## SCO1993 – Methyltransferase domain-containing protein in Streptomyces coelicolor

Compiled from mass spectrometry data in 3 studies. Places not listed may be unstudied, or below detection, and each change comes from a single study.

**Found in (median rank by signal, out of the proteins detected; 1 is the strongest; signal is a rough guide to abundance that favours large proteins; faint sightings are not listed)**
cultured cells; rank 340 of 2000 (3 studies, 160 to 1200)

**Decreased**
Streptomyces coelicolor colonies grown on SFM agar; strain 2H1I vs wild type: 8.1-fold (n=3)
Streptomyces coelicolor colonies grown on SFM agar; strain 9H1A vs wild type: 6.6-fold (n=3)